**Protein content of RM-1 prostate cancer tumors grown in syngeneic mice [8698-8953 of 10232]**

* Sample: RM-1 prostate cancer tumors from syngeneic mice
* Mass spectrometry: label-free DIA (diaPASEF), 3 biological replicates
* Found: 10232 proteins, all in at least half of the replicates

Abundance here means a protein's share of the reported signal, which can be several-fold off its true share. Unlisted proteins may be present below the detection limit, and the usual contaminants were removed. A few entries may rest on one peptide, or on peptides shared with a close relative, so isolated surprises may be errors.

gene name,description,abundance (ppm)
Il1r2,Interleukin-1 receptor type 2,2
Tmem107,Transmembrane protein 107,2
Net1,Neuroepithelial cell-transforming gene 1 protein,2
Usp42,Ubiquitin carboxyl-terminal hydrolase 42,2
Znf219,Zinc finger protein 219,2
Triap1,TP53-regulated inhibitor of apoptosis 1,2
Senp6,Sentrin-specific protease 6,2
Jam3,Junctional adhesion molecule C,2
Neil1,Endonuclease 8-like 1,2
Fundc1,FUN14 domain-containing protein 1,2
Pkn3,Serine/threonine-protein kinase N3,2
Cox18,"Cytochrome c oxidase assembly protein COX18, mitochondrial",2
Phlda3,Pleckstrin homology-like domain family A member 3,2
Ttyh3,Protein tweety homolog 3,2
Osbpl6,Oxysterol-binding protein-related protein 6,2
Gpr39,G-protein coupled receptor 39,2
Tbc1d2b,TBC1 domain family member 2B,2
Cd3e,T-cell surface glycoprotein CD3 epsilon chain,2
Brwd3,Bromodomain and WD repeat-containing protein 3,2
Ahi1,Jouberin,2
Nnmt,Nicotinamide N-methyltransferase,2
Pcgf6,Polycomb group RING finger protein 6,2
Abcd2,ATP-binding cassette sub-family D member 2,1.9
Ptprn,Receptor-type tyrosine-protein phosphatase-like N,1.9
Adh1,Alcohol dehydrogenase 1,1.9
Cfp,Properdin,1.9
Klhl7,Kelch-like protein 7,1.9
Mcph1,Microcephalin,1.9
Hmgn2,Non-histone chromosomal protein HMG-17,1.9
Dop1a,Protein DOP1A,1.9
Sac3d1,SAC3 domain-containing protein 1,1.9
Lpar2,Lysophosphatidic acid receptor 2,1.9
Rfxap,Regulatory factor X-associated protein,1.9
Dtl,Denticleless protein homolog,1.9
Repin1,DNA-binding protein REPIN1,1.9
Prxl2c,Peroxiredoxin-like 2C,1.9
Lrp2,Low-density lipoprotein receptor-related protein 2,1.9
Zik1,Zinc finger protein interacting with ribonucleoprotein K,1.9
Pstpip2,Proline-serine-threonine phosphatase-interacting protein 2,1.9
Mfsd11,UNC93-like protein MFSD11,1.9
Eola1,Protein EOLA1,1.9
Ppp2r3c,Serine/threonine-protein phosphatase 2A regulatory subunit B'' subunit gamma,1.9
Fkbp1b,Peptidyl-prolyl cis-trans isomerase FKBP1B,1.9
Zhx3,Zinc fingers and homeoboxes protein 3,1.9
Gpnmb,Transmembrane glycoprotein NMB,1.9
Q5EBG8,Uncharacterized protein C1orf50 homolog,1.9
Adam19,Disintegrin and metalloproteinase domain-containing protein 19,1.9
Znf583,Zinc finger protein 583,1.9
Phf11a,PHD finger protein 11A,1.9
Senp5,Sentrin-specific protease 5,1.9
Tcf7,Transcription factor 7,1.9
Fancl,E3 ubiquitin-protein ligase FANCL,1.9
Lyrm1,LYR motif-containing protein 1,1.9
Foxs1,Forkhead box protein S1,1.9
Cradd,Death domain-containing protein CRADD,1.9
Cyp4b1,Cytochrome P450 4B1,1.9
F7,Coagulation factor VII,1.9
Dmxl2,DmX-like protein 2,1.9
Slc7a11,Cystine/glutamate transporter,1.9
D3Ertd751e,UPF0462 protein C4orf33 homolog,1.9
Gpr137b,Integral membrane protein GPR137B,1.9
Abca7,ATP-binding cassette sub-family A member 7,1.9
Pax3,Paired box protein Pax-3,1.9
Egr2,E3 SUMO-protein ligase EGR2,1.9
Klf5,Krueppel-like factor 5,1.9
Znf382,Zinc finger protein 382,1.9
Phkg1,"Phosphorylase b kinase gamma catalytic chain, skeletal muscle/heart isoform",1.9
Cdin1,CDAN1-interacting nuclease 1,1.9
Ampd1,AMP deaminase 1,1.9
Hacd4,Very-long-chain (3R)-3-hydroxyacyl-CoA dehydratase 4,1.9
Gen1,Flap endonuclease GEN homolog 1,1.9
Klhl12,Kelch-like protein 12,1.9
Rbm4b,RNA-binding protein 4B,1.9
Amn1,Protein AMN1 homolog,1.9
Ltbp2,Latent-transforming growth factor beta-binding protein 2,1.9
Mafb,Transcription factor MafB,1.9
Nlgn4l/Nlgn2/Nlgn3,Neuroligin 4-like,1.9
Runx3,Runt-related transcription factor 3,1.9
Cntnap2,Contactin-associated protein-like 2,1.9
Coa5,Cytochrome c oxidase assembly factor 5,1.9
Nr1h2,Oxysterols receptor LXR-beta,1.9
Pttg1,Securin,1.9
Lrrk1,Leucine-rich repeat serine/threonine-protein kinase 1,1.9
Cfap410,Cilia- and flagella-associated protein 410,1.9
Jaml,Junctional adhesion molecule-like,1.8
Znf335,Zinc finger protein 335,1.8
Senp8,Sentrin-specific protease 8,1.8
Elovl6,Very long chain fatty acid elongase 6,1.8
Snx20,Sorting nexin-20,1.8
Rnf4,E3 ubiquitin-protein ligase RNF4,1.8
Nmrk1,Nicotinamide riboside kinase 1,1.8
Dus4l,tRNA-dihydrouridine(20a/20b) synthase [NAD(P)+]-like,1.8
Anapc13,Anaphase-promoting complex subunit 13,1.8
Gfra2,GDNF family receptor alpha-2,1.8
Msantd3,Myb/SANT-like DNA-binding domain-containing protein 3,1.8
Ctnnal1,Alpha-catulin,1.8
P01662,Ig kappa chain V-III region ABPC 22/PC 9245,1.8
Ssh2,Protein phosphatase Slingshot homolog 2,1.8
Nefh,Neurofilament heavy polypeptide,1.8
Limch1,LIM and calponin homology domains-containing protein 1,1.8
Plekhg5,Pleckstrin homology domain-containing family G member 5,1.8
Spsb2,SPRY domain-containing SOCS box protein 2,1.8
Haspin,Serine/threonine-protein kinase haspin,1.8
Tbc1d7,TBC1 domain family member 7,1.8
Mmp13,Collagenase 3,1.8
Nlrp4e,"NACHT, LRR and PYD domains-containing protein 4E",1.8
Clca1,Calcium-activated chloride channel regulator 1,1.8
Hexd,Hexosaminidase D,1.8
Plxnb1,Plexin-B1,1.8
Smpdl3a,Cyclic GMP-AMP phosphodiesterase SMPDL3A,1.8
Rnf166,E3 ubiquitin-protein ligase RNF166,1.8
Mme,Neprilysin,1.8
Cenpn,Centromere protein N,1.8
Irf1,Interferon regulatory factor 1,1.8
Cmah,Cytidine monophosphate-N-acetylneuraminic acid hydroxylase,1.8
Aldh1a3,Retinaldehyde dehydrogenase 3,1.8
Arhgap42,Rho GTPase-activating protein 42,1.8
Pyroxd2,Pyridine nucleotide-disulfide oxidoreductase domain-containing protein 2,1.8
Zkscan3,Zinc finger protein with KRAB and SCAN domains 3,1.8
Igsf6,Immunoglobulin superfamily member 6,1.8
Fem1c,Protein fem-1 homolog C,1.8
Ear2,Eosinophil cationic protein 2,1.8
Ensa,Alpha-endosulfine,1.8
Mboat1,Membrane-bound glycerophospholipid O-acyltransferase 1,1.8
Plekhg2,Pleckstrin homology domain-containing family G member 2,1.8
Map3k1,Mitogen-activated protein kinase kinase kinase 1,1.8
Mlxip,MLX-interacting protein,1.8
Ptrh1,Probable peptidyl-tRNA hydrolase,1.8
Ifi202,Interferon-activable protein 202,1.8
Gch1,GTP cyclohydrolase 1,1.8
Sdc2,Syndecan-2,1.8
Slc5a6,Sodium-dependent multivitamin transporter,1.8
Mapkbp1,Mitogen-activated protein kinase-binding protein 1,1.8
Tifa,TRAF-interacting protein with FHA domain-containing protein A,1.8
Bub1,Mitotic checkpoint serine/threonine-protein kinase BUB1,1.8
Npat,Protein NPAT,1.8
Mob3c,MOB kinase activator 3C,1.8
Gab1,GRB2-associated-binding protein 1,1.8
Pja1,E3 ubiquitin-protein ligase Praja-1,1.8
Pax6,Paired box protein Pax-6,1.8
Tasp1,Threonine aspartase 1,1.8
Adcy6,Adenylate cyclase type 6,1.8
Arvcf,Splicing regulator ARVCF,1.8
Cenpu,Centromere protein U,1.8
Tbc1d10c,Carabin,1.8
Fam241a,Uncharacterized protein FAM241A,1.8
Skp2,S-phase kinase-associated protein 2,1.8
Pde10a,"cAMP and cAMP-inhibited cGMP 3',5'-cyclic phosphodiesterase 10A",1.8
Jcad,Junctional cadherin 5-associated protein,1.8
Txlnb,Beta-taxilin,1.8
Naa80,N-alpha-acetyltransferase 80,1.8
Slco1a5,Solute carrier organic anion transporter family member 1A5,1.8
P01786,Ig heavy chain V region MOPC 47A,1.8
Nostrin,Nostrin,1.8
Fcrla,Fc receptor-like A,1.8
Prex1,"Phosphatidylinositol 3,4,5-trisphosphate-dependent Rac exchanger 1 protein",1.8
Trappc14,Trafficking protein particle complex subunit 14,1.8
Slc50a1,Sugar transporter SWEET1,1.8
Nudt6,Nucleoside diphosphate-linked moiety X motif 6,1.8
Syt7,Synaptotagmin-7,1.8
Hoxc9,Homeobox protein Hox-C9,1.7
Ptpn3,Tyrosine-protein phosphatase non-receptor type 3,1.7
Tec,Tyrosine-protein kinase Tec,1.7
Tmbim4,Protein lifeguard 4,1.7
Hoxd8,Homeobox protein Hox-D8,1.7
Map2k5,Dual specificity mitogen-activated protein kinase kinase 5,1.7
Rab44,Ras-related protein Rab-44,1.7
Chst7,Carbohydrate sulfotransferase 7,1.7
Rflnb,Refilin-B,1.7
Galnt6,Polypeptide N-acetylgalactosaminyltransferase 6,1.7
Abtb3,Ankyrin repeat- and BTB/POZ domain-containing protein 3,1.7
Tnfrsf1b,Tumor necrosis factor receptor superfamily member 1B,1.7
Zfp36,mRNA decay activator protein ZFP36,1.7
Iftap,Intraflagellar transport-associated protein,1.7
Ralgps2,Ras-specific guanine nucleotide-releasing factor RalGPS2,1.7
Cpm,Carboxypeptidase M,1.7
Chsy3,Chondroitin sulfate synthase 3,1.7
Foxo1,Forkhead box protein O1,1.7
Gcnt2,"N-acetyllactosaminide beta-1,6-N-acetylglucosaminyl-transferase",1.7
Ecscr,Endothelial cell-specific chemotaxis regulator,1.7
Hhipl1,HHIP-like protein 1,1.7
Fzd1,Frizzled-1,1.7
Naip2,Baculoviral IAP repeat-containing protein 1b,1.7
Cd248,Endosialin,1.7
Rxylt1,Ribitol-5-phosphate xylosyltransferase 1,1.7
Disp1,Protein dispatched homolog 1,1.7
Pard6g,Partitioning defective 6 homolog gamma,1.7
Znf12,Zinc finger protein 12,1.7
Irak2,Interleukin-1 receptor-associated kinase-like 2,1.7
Armc9,LisH domain-containing protein ARMC9,1.7
Rnf6,E3 ubiquitin-protein ligase RNF6,1.7
Gpbp1l1,Vasculin-like protein 1,1.7
Zfp11,Zinc finger protein 11,1.7
Myzap,Myocardial zonula adherens protein,1.7
B3galnt1,"UDP-GalNAc:beta-1,3-N-acetylgalactosaminyltransferase 1",1.7
Fmo1,Flavin-containing monooxygenase 1,1.7
Thbs4,Thrombospondin-4,1.7
Zscan21,Zinc finger and SCAN domain-containing protein 21,1.7
Whamm,"WASP homolog-associated protein with actin, membranes and microtubules",1.7
Sgsm3,Small G protein signaling modulator 3,1.7
Ace2,Angiotensin-converting enzyme 2,1.7
Pklr,Pyruvate kinase PKLR,1.7
Fhad1,Forkhead-associated domain-containing protein 1,1.7
Gstk1,Glutathione S-transferase kappa 1,1.7
Cacnb2,Voltage-dependent L-type calcium channel subunit beta-2,1.7
Znf513,Zinc finger protein 513,1.7
Mib2,E3 ubiquitin-protein ligase MIB2,1.7
Slc19a2,Thiamine transporter 1,1.7
Q3U595,Synaptic plasticity regulator PANTS,1.7
Lrr1,Leucine-rich repeat protein 1,1.7
Txnl4b,Thioredoxin-like protein 4B,1.7
Rnf8,E3 ubiquitin-protein ligase RNF8,1.7
Crebrf,CREB3 regulatory factor,1.7
Znf827,Zinc finger protein 827,1.7
Cerk,Ceramide kinase,1.7
Rcor2,REST corepressor 2,1.7
Znf629,Zinc finger protein 629,1.7
Armc7,Armadillo repeat-containing protein 7,1.7
Znf250,Zinc finger protein 250,1.7
Gsta2,Glutathione S-transferase A2,1.7
Dnaaf2,Protein kintoun,1.7
Ccr5,C-C chemokine receptor type 5,1.7
Csrp3,Cysteine and glycine-rich protein 3,1.7
Rest,RE1-silencing transcription factor,1.7
Bbs1,BBSome complex member BBS1,1.7
Lto1,Protein LTO1 homolog,1.7
Sgtb,Small glutamine-rich tetratricopeptide repeat-containing protein beta,1.7
Irf7,Interferon regulatory factor 7,1.7
Eif4ebp2,Eukaryotic translation initiation factor 4E-binding protein 2,1.7
Evpl,Envoplakin,1.7
Mapda,N6-Methyl-AMP deaminase,1.7
Fam221a,Protein FAM221A,1.7
Gmnn,Geminin,1.7
Igh-VJ558,Ig heavy chain V region 108A,1.7
Cntrl,Centriolin,1.6
Bdh1,"D-beta-hydroxybutyrate dehydrogenase, mitochondrial",1.6
Traf5,TNF receptor-associated factor 5,1.6
Pclaf,PCNA-associated factor,1.6
Irak3,Interleukin-1 receptor-associated kinase 3,1.6
Cep95,Centrosomal protein of 95 kDa,1.6
Ikbke,Inhibitor of nuclear factor kappa-B kinase subunit epsilon,1.6
Rpain,RPA-interacting protein,1.6
Rab19,Ras-related protein Rab-19,1.6
Dusp23,Dual specificity protein phosphatase 23,1.6
Tiam2,Rho guanine nucleotide exchange factor TIAM2,1.6
Zdhhc8,Palmitoyltransferase ZDHHC8,1.6
Sgms2,Phosphatidylcholine:ceramide cholinephosphotransferase 2,1.6
Olfml2b,Olfactomedin-like protein 2B,1.6
Ankrd11,Ankyrin repeat domain-containing protein 11,1.6
Ghr,Growth hormone receptor,1.6
Fbxo10,F-box only protein 10,1.6
Znrf1,E3 ubiquitin-protein ligase ZNRF1,1.6
B4galt6,"Beta-1,4-galactosyltransferase 6",1.6
Bbs5,BBSome complex member BBS5,1.6
Trim8,E3 ubiquitin-protein ligase TRIM8,1.6
Zzz3,ZZ-type zinc finger-containing protein 3,1.6